Danio rerio srsf6a (Serine and arginine-rich-splicing factor 6a)

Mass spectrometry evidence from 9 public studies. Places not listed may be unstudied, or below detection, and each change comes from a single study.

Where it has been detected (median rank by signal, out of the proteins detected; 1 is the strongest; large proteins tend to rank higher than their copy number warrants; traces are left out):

* larval trunk: rank 900 of 5700 (1 study)
* eye: rank 680 of 2700 (1 study)
* liver: rank 1100 of 5200 (1 study)
* larva: rank 980 of 3700 (2 studies, 350 to 1600)
* endothelial cells: rank 930 of 2000 (1 study)
* PAC2 cells: rank 2600 of 6400 (1 study)
* embryo: rank 3000 of 7700 (1 study)
* ventricle: rank 2700 of 5000 (1 study)
* atrium: rank 3000 of 5300 (1 study)